**Prohibitin (P0046D03.138) in Oryza sativa**

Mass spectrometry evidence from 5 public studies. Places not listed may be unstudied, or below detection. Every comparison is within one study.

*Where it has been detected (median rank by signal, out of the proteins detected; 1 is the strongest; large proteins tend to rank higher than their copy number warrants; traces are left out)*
* seed | no. 640 of 6000 (1 study)
* cultured cells | no. 370 of 1900 (1 study)
* leaf | no. 760 of 7800 (3 studies, 730 to 5600)
* seedling | no. 1600 of 4200 (1 study)

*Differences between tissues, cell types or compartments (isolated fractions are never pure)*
* seed vs leaf [Oryza sativa]: 1.5× higher (n=3)